== hCG_23833 (HCG23833, isoform CRA_b), Homo sapiens [D6W4Z6] ==

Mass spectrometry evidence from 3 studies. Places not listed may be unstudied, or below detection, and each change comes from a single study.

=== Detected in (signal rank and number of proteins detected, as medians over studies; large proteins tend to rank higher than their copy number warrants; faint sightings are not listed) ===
T2 cells [#870 of 4700 (1 study)]
LM2 cells [#1400 of 7400 (1 study)]
hTERT-BJ-5ta fibroblasts [#1500 of 2300 (1 study)]